C4B63_42g248 Alkylglycerone-phosphate synthase in Trypanosoma cruzi

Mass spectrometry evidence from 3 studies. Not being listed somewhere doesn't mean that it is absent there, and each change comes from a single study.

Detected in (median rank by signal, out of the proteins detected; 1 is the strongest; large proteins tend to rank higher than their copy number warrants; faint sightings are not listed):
- cultured cells | no. 120 of 3200 (1 study)
- trypomastigotes | no. 640 of 2300 (1 study)
- cultured cells (Trypanosoma cruzi with Rattus norvegicus) | no. 810 of 3100 (1 study)

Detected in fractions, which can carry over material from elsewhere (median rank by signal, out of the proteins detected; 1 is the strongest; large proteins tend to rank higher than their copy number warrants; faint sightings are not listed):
- cultured cells, soluble fraction | no. 440 of 2000 (1 study)

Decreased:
- Trypanosoma cruzi Sylvio X10 metacyclic trypomastigotes purified from culture vs Trypanosoma cruzi Sylvio X10 epimastigotes from axenic culture; metacyclic trypomastigotes vs epimastigotes: 2.1× (n=4)
- Trypanosoma cruzi Sylvio X10 amastigotes purified from infected H9-C2 cardiomyocyte cultures vs Trypanosoma cruzi Sylvio X10 epimastigotes from axenic culture; amastigotes vs epimastigotes: 4.6× (n=4)
- Trypanosoma cruzi Sylvio X10 cell culture-derived trypomastigotes from infected H9-C2 cardiomyocyte cultures vs Trypanosoma cruzi Sylvio X10 epimastigotes from axenic culture; cell-derived trypomastigotes vs epimastigotes: 2.6× (n=4)